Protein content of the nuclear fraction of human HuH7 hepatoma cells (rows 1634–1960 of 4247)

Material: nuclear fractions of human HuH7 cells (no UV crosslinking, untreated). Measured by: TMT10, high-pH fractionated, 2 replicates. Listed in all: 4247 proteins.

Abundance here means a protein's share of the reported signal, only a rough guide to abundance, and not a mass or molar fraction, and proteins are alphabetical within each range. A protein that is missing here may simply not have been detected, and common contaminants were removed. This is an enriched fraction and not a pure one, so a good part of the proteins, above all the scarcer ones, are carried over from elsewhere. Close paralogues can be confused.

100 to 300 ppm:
- AAAS, Aladin
- ABCB1, ATP-dependent translocase ABCB1
- AHDC1, Transcription factor Gibbin
- AKAP8L, A-kinase anchor protein 8-like
- ARL6IP6, ADP-ribosylation factor-like protein 6-interacting protein 6
- ARVCF, Armadillo repeat protein deleted in velo-cardio-facial syndrome
- ATP6V1C1, V-type proton ATPase subunit C 1
- BCLAF3, BCLAF1 and THRAP3 family member 3
- BMI1, Polycomb complex protein BMI-1
- CCDC59, Thyroid transcription factor 1-associated protein 26
- CCNK, Cyclin-K
- CCNT2, Cyclin-T2
- CDC23, Cell division cycle protein 23 homolog
- CDC42BPA, Serine/threonine-protein kinase MRCK alpha
- CDC42BPB, Serine/threonine-protein kinase MRCK beta
- CFL1, Cofilin-1
- CHCHD3, MICOS complex subunit
- CHD9, Chromodomain-helicase-DNA-binding protein 9
- CLDN1, Claudin-1
- CREBBP, CREB-binding protein
- CTNNAL1, Alpha-catulin
- CXXC1, CXXC-type zinc finger protein 1
- CYFIP1, Cytoplasmic FMR1-interacting protein 1
- DDX19A, ATP-dependent RNA helicase DDX19A
- DHX35, Probable ATP-dependent RNA helicase DHX35
- DNAJA3, DnaJ homolog subfamily A member 3, mitochondrial
- DNAJB11, DnaJ homolog subfamily B member 11
- DOCK5, Dedicator of cytokinesis protein 5
- EHD4, EH domain-containing protein 4
- EIF4G3, Eukaryotic translation initiation factor 4 gamma 3
- EPC1, Enhancer of polycomb homolog 1
- EPS15L1, Epidermal growth factor receptor substrate 15-like 1
- ERMP1, Endoplasmic reticulum metallopeptidase 1
- EXOC2, Exocyst complex component 2
- EXOC4, Exocyst complex component 4
- EXOSC3, Exosome complex component RRP40
- FANCD2, Fanconi anemia group D2 protein
- FAU, 40S ribosomal protein S30
- FMR1, Fragile X messenger ribonucleoprotein 1
- FYTTD1, UAP56-interacting factor
- GABPA, GA-binding protein alpha chain
- GAS2L3, GAS2-like protein 3
- GNAI2, Guanine nucleotide-binding protein G(i) subunit alpha-2
- GON4L, GON-4-like protein
- GPALPP1, GPALPP motifs-containing protein 1
- GPATCH8, G patch domain-containing protein 8
- GRK2, Beta-adrenergic receptor kinase 1
- GSTP1, Glutathione S-transferase P
- HIP1, Huntingtin-interacting protein 1
- HMGN3, High mobility group nucleosome-binding domain-containing protein 3
- HS2ST1, Heparan sulfate 2-O-sulfotransferase 1
- IMP4, U3 small nucleolar ribonucleoprotein protein IMP4
- ING3, Inhibitor of growth protein
- ISY1, Pre-mRNA-splicing factor ISY1 homolog
- ITPR1, Inositol 1,4,5-trisphosphate-gated calcium channel ITPR1
- KDM2B, Lysine-specific demethylase 2B
- LETM1, Mitochondrial proton/calcium exchanger protein
- LGALS8, Galectin-8
- LSM2, U6 snRNA-associated Sm-like protein LSm2
- MAP7D3, MAP7 domain-containing protein 3
- MDH2, Malate dehydrogenase, mitochondrial
- MEPCE, 7SK snRNA methylphosphate capping enzyme
- MMTAG2, Multiple myeloma tumor-associated protein 2
- NACA, Nascent polypeptide-associated complex subunit alpha, muscle-specific form
- NDUFS2, NADH dehydrogenase [ubiquinone] iron-sulfur protein 2, mitochondrial
- NDUFS3, NADH dehydrogenase [ubiquinone] iron-sulfur protein 3, mitochondrial
- NHSL1, NHS-like protein 1
- NR5A2, Nuclear receptor subfamily 5 group A member 2
- NSMCE1, Non-structural maintenance of chromosomes element 1 homolog
- NUFIP1, FMR1-interacting protein NUFIP1
- OLA1, Obg-like ATPase 1
- ORC6, Origin recognition complex subunit 6
- PAFAH1B1, Platelet-activating factor acetylhydrolase IB subunit beta
- PAXIP1, PAX-interacting protein 1
- PBXIP1, Pre-B-cell leukemia transcription factor-interacting protein 1
- PKN2, Serine/threonine-protein kinase N2
- PLCB1, Phosphoinositide phospholipase C
- POLB, DNA polymerase beta
- PRPF38B, Pre-mRNA-splicing factor 38B
- PSMC3, 26S protease regulatory subunit 6A
- PSMD1, 26S proteasome non-ATPase regulatory subunit 1
- PTCD3, Small ribosomal subunit protein mS39
- PYCR2, Pyrroline-5-carboxylate reductase 2
- REST, RE1-silencing transcription factor
- RO60, RNA-binding protein RO60
- RPS19BP1, Active regulator of SIRT1
- RPS25, Small ribosomal subunit protein eS25
- RPS26, Small ribosomal subunit protein eS26
- RPSA, 40S ribosomal protein SA
- RSBN1, Round spermatid basic protein 1
- SEC16A, Protein transport protein Sec16A
- SEC63, Translocation protein SEC63 homolog
- SEPT11, Septin-11
- SKP1, S-phase kinase-associated protein 1
- SLX9, Ribosome biogenesis protein SLX9 homolog
- SMNDC1, Survival of motor neuron-related-splicing factor 30
- SNRPB2, U2 small nuclear ribonucleoprotein B''
- SNRPD3, Small nuclear ribonucleoprotein Sm D3
- SNTB1, Beta-1-syntrophin
- SNX9, Sorting nexin
- SPCS2, Signal peptidase complex subunit 2
- SPOP, Speckle-type POZ protein
- STAU1, Double-stranded RNA-binding protein Staufen homolog 1
- STEAP1, STEAP1 protein
- STK35, Serine/threonine-protein kinase 35
- STX5, Syntaxin-5
- SUN2, SUN domain-containing protein 2
- SYF2, Pre-mRNA-splicing factor SYF2
- TBL2, Transducin beta-like protein 2
- TDP1, Tyrosyl-DNA phosphodiesterase 1
- TGFBI, Transforming growth factor-beta-induced protein ig-h3
- THOC6, THO complex subunit 6
- THOC7, THO complex subunit 7
- TLK2, Serine/threonine-protein kinase tousled-like 2
- TLN2, Talin-2
- TM9SF3, Transmembrane 9 superfamily member 3
- TMCO1, Calcium load-activated calcium channel
- TMEM237, Transmembrane protein 237
- TONSL, Tonsoku-like protein
- TP53BP2, Apoptosis-stimulating of p53 protein 2
- TPP2, Tripeptidyl-peptidase 2
- TRAF7, E3 ubiquitin-protein ligase TRAF7
- TRIOBP, TRIO and F-actin-binding protein
- TRMT6, tRNA (adenine(58)-N(1))-methyltransferase non-catalytic subunit TRM6
- UBAP2, Ubiquitin-associated protein 2
- ZC3H7A, Zinc finger CCCH domain-containing protein 7A
- ZC3H8, Zinc finger CCCH domain-containing protein 8
- ZCCHC17, Nucleolar protein of 40 kDa
- ZEB1, Zinc finger E-box-binding homeobox 1
- ZGPAT, Zinc finger CCCH-type with G patch domain-containing protein
- ZMYM1, Zinc finger MYM-type protein 1
- ZNF207, BUB3-interacting and GLEBS motif-containing protein ZNF207
- ZNF280D, Zinc finger protein 280D
- ZNF512B, Zinc finger protein 512B
- ZNF830, Zinc finger protein 830
- ZSCAN21, Putative uncharacterized protein DKFZp686H10254

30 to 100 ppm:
- ABCC4, ATP-binding cassette sub-family C member 4
- ACAD11, Acyl-CoA dehydrogenase family member 11
- ACAD9, Complex I assembly factor ACAD9, mitochondrial
- ACADVL, Very long-chain specific acyl-CoA dehydrogenase, mitochondrial
- ACBD5, Acyl-CoA-binding domain-containing protein 5
- ADARB1, Double-stranded RNA-specific editase 1
- ALDH16A1, Aldehyde dehydrogenase family 16 member A1
- AP1G1, AP-1 complex subunit gamma-1
- ARFGAP2, ADP-ribosylation factor GTPase-activating protein 2
- ARID5B, AT-rich interactive domain-containing protein 5B
- BCAM, Basal cell adhesion molecule
- BRPF3, Bromodomain and PHD finger-containing protein 3
- BUD31, Protein BUD31 homolog
- C7ORF50, Cholesin
- CAPZB, F-actin-capping protein subunit beta
- CAST, Calpastatin
- CC2D1B, Coiled-coil and C2 domain-containing protein 1B
- CCDC124, Coiled-coil domain-containing protein 124
- CCNH, Cyclin-H
- CDK10, Cyclin-dependent kinase 10
- CDK5RAP2, CDK5 regulatory subunit-associated protein 2
- CEBPA, CCAAT/enhancer-binding protein alpha
- CENPI, Centromere protein I
- CENPT, Centromere protein T
- CETN2, Centrin-2
- CETN3, Centrin-3
- CHEK1, Serine/threonine-protein kinase Chk1
- CLASRP, CLK4-associating serine/arginine rich protein
- CLDN6, Claudin-6
- CLDND1, Claudin domain-containing protein 1
- CLP1, Polyribonucleotide 5'-hydroxyl-kinase Clp1
- CLUH, Clustered mitochondria protein homolog
- CMSS1, Protein CMSS1
- CNOT3, CCR4-NOT transcription complex subunit 3
- COPB2, Coatomer subunit beta'
- CORO1A, Coronin
- CPNE3, Copine-3
- CPNE8, Copine-8
- CSNK2A1, Casein kinase II subunit alpha
- CSRP2BP, Cysteine-rich protein 2-binding protein
- CWC15, Spliceosome-associated protein CWC15 homolog
- CXADR, Coxsackievirus and adenovirus receptor
- DAB2, Disabled homolog 2
- DBNL, Drebrin-like protein
- DCTN1, Dynactin subunit 1
- DECR2, Peroxisomal 2,4-dienoyl-CoA reductase [(3E)-enoyl-CoA-producing]
- DENND1A, DENN domain-containing protein 1A
- DHCR24, Delta(24)-sterol reductase
- DNAJC1, DnaJ homolog subfamily C member 1
- DOCK1, Dedicator of cytokinesis protein 1
- DOCK8, Dedicator of cytokinesis protein 8
- DOT1L, Histone-lysine N-methyltransferase, H3 lysine-79 specific
- DROSHA, Ribonuclease 3
- DTL, Denticleless protein homolog
- EAF1, ELL-associated factor 1
- EIF4A1, Eukaryotic initiation factor 4A-I
- ELL2, RNA polymerase II elongation factor ELL2
- ELMO2, Engulfment and cell motility protein 2
- EPB41L5, Band 4.1-like protein 5
- ERCC6, DNA excision repair protein ERCC-6
- EXOC3, Exocyst complex component 3
- EXOSC5, Exosome complex component RRP46
- EXOSC6, Exosome complex component MTR3
- FAM76B, Protein FAM76B
- FAM83H, Protein FAM83H
- FCHO2, F-BAR domain only protein 2
- FOXK2, Forkhead box protein K2
- FOXRED1, FAD-dependent oxidoreductase domain-containing protein 1
- FUT8, Alpha-(1,6)-fucosyltransferase
- GALNT7, N-acetylgalactosaminyltransferase 7
- GBF1, Golgi-specific brefeldin A-resistance guanine nucleotide exchange factor 1
- GEMIN4, Gem-associated protein 4
- GNA13, Guanine nucleotide-binding protein subunit alpha-13
- GREB1L, GREB1-like protein
- GRWD1, Glutamate-rich WD repeat-containing protein 1
- GTF2F1, General transcription factor IIF subunit 1
- GTF2H4, General transcription factor IIH subunit 4
- GULP1, PTB domain-containing engulfment adapter protein 1
- HCFC2, Host cell factor 2
- HDAC3, Histone deacetylase 3
- HMGB1, High mobility group protein B1
- HMMR, Hyaluronan mediated motility receptor
- HNF4A, Hepatocyte nuclear factor 4-alpha
- HSD17B12, Very-long-chain 3-oxoacyl-CoA reductase
- ICAM1, Intercellular adhesion molecule 1
- ILKAP, Integrin-linked kinase-associated serine/threonine phosphatase 2C
- INTS9, Integrator complex subunit 9
- IPO5, Importin-5
- KAT2B, Histone acetyltransferase KAT2B
- KIAA2013, Uncharacterized protein KIAA2013
- KPNA1, Importin subunit alpha-5
- KRAS, GTPase KRas
- LIMCH1, LIM and calponin homology domains-containing protein 1
- LIN54, Protein lin-54 homolog
- LMAN2, Vesicular integral-membrane protein VIP36
- LSG1, Large subunit GTPase 1 homolog
- LSM14B, Protein LSM14 homolog B
- LZTS3, Leucine zipper putative tumor suppressor 3
- MAGI1, Membrane-associated guanylate kinase, WW and PDZ domain-containing protein 1
- MAN1B1, Endoplasmic reticulum mannosyl-oligosaccharide 1,2-alpha-mannosidase
- MAP4K4, Mitogen-activated protein kinase kinase kinase kinase 4
- MAP7D1, MAP7 domain-containing protein 1
- MARS1, Methionine--tRNA ligase, cytoplasmic
- MICU1, Calcium uptake protein 1, mitochondrial
- MICU2, Calcium uptake protein 2, mitochondrial
- MKRN2, Probable E3 ubiquitin-protein ligase makorin-2
- MLEC, Malectin
- MLLT10, Protein AF-10
- MLLT3, Protein AF-9
- MTBP, Mdm2-binding protein
- NDUFA9, NADH dehydrogenase [ubiquinone] 1 alpha subcomplex subunit 9, mitochondrial
- NELFCD, Negative elongation factor C/D
- NFAT5, Nuclear factor of activated T-cells 5
- NRCAM, Neuronal cell adhesion molecule
- NT5E, 5'-nucleotidase
- NUDT21, Cleavage and polyadenylation specificity factor subunit 5
- OSBP, Oxysterol-binding protein 1
- PACSIN3, Protein kinase C and casein kinase substrate in neurons protein 3
- PARP2, Poly [ADP-ribose] polymerase
- PDAP1, 28 kDa heat- and acid-stable phosphoprotein
- PDE8A, High affinity cAMP-specific and IBMX-insensitive 3',5'-cyclic phosphodiesterase 8A
- PECR, Peroxisomal trans-2-enoyl-CoA reductase
- PHF12, PHD finger protein 12
- PI4KA, Phosphatidylinositol 4-kinase alpha
- PINX1, PIN2/TERF1-interacting telomerase inhibitor 1
- PKP3, Plakophilin-3
- PLEKHA6, Pleckstrin homology domain-containing family A member 6
- POLA2, DNA polymerase alpha subunit B
- POLR1C, DNA-directed RNA polymerases I and III subunit RPAC1
- PPRC1, Peroxisome proliferator-activated receptor gamma coactivator-related protein 1
- PRDM10, PR domain zinc finger protein 10
- PRKAR2A, cAMP-dependent protein kinase type II-alpha regulatory subunit
- PSMB5, Proteasome subunit beta type-5
- PSMC4, 26S proteasome regulatory subunit 6B
- PSMD12, 26S proteasome non-ATPase regulatory subunit 12
- RAD23B, UV excision repair protein RAD23 homolog B
- RER1, Protein RER1
- RFX5, DNA-binding protein RFX5
- RMDN3, Regulator of microtubule dynamics protein 3
- RNPC3, RNA-binding region-containing protein 3
- RPA2, Replication protein A 32 kDa subunit
- RPS20, Small ribosomal subunit protein uS10
- RSPRY1, RING finger and SPRY domain-containing protein 1
- SAMD1, Sterile alpha motif domain-containing protein 1
- SDE2, Splicing regulator SDE2
- SF3A2, Splicing factor 3A subunit 2
- SHMT1, Serine hydroxymethyltransferase, cytosolic
- SHOC2, Leucine-rich repeat protein SHOC-2
- SLC25A13, Electrogenic aspartate/glutamate antiporter SLC25A13, mitochondrial
- SMARCD3, SWI/SNF-related matrix-associated actin-dependent regulator of chromatin subfamily D member 3
- SORBS3, Vinexin
- SPATS2, Spermatogenesis-associated serine-rich protein 2
- SPIN1, Spindlin-1
- SRP14, Signal recognition particle 14 kDa protein
- SRP54, Signal recognition particle subunit SRP54
- SRSF12, Serine/arginine-rich splicing factor 12
- SYNE3, Nesprin-3
- TADA3, Transcriptional adapter 3
- TANC1, Protein TANC1
- TAOK2, Serine/threonine-protein kinase TAO2
- TCAF1, TRPM8 channel-associated factor 1
- TIMELESS, Protein timeless homolog
- TLK1, Serine/threonine-protein kinase tousled-like 1
- TM9SF4, Transmembrane 9 superfamily member
- TMTC3, Protein O-mannosyl-transferase TMTC3
- TPRN, Taperin
- TRIP4, Activating signal cointegrator 1
- TTF2, Transcription termination factor 2
- TUBGCP3, Gamma-tubulin complex component 3
- UBXN4, UBX domain-containing protein 4
- UPF2, Regulator of nonsense transcripts 2
- UTP23, rRNA-processing protein UTP23 homolog
- VASP, Vasodilator-stimulated phosphoprotein
- VPS36, Vacuolar protein-sorting-associated protein 36
- VRK2, Serine/threonine-protein kinase VRK2
- WDR11, WD repeat-containing protein 11
- WDR55, WD repeat-containing protein 55
- WWP2, NEDD4-like E3 ubiquitin-protein ligase WWP2
- YTHDF3, YTH domain-containing family protein 3
- ZBTB2, Zinc finger and BTB domain-containing protein 2
- ZBTB48, Zinc finger and BTB domain-containing protein 48
- ZBTB7B, Zinc finger and BTB domain-containing protein 7B
- ZCCHC9, Zinc finger CCHC domain-containing protein 9
- ZCRB1, Zinc finger CCHC-type and RNA-binding motif-containing protein 1
- ZFHX4, Zinc finger homeobox protein 4
- ZNF721, Zinc finger protein 721
- ZNF768, Zinc finger protein 768
- ZNF787, Zinc finger protein 787
- ZNF93, Zinc finger protein 93
- ZSCAN29, Zinc finger and SCAN domain-containing protein 29
- ZYX, Zyxin